Gallus gallus TWSG1 Twisted gastrulation protein homolog 1 [Q98T89]

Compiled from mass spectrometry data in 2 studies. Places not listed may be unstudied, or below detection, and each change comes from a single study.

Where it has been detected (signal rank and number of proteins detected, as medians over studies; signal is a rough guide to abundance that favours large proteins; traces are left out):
  DT40 cells | rank 4100 of 6100 (1 study)

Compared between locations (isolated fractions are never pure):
  Gallus gallus embryo cells | migrasomes (collagen) vs cell body | 5.7x higher (n=3)
  Gallus gallus embryo cells | migrasomes (trypsin) vs cell body | 5.7x higher (n=2)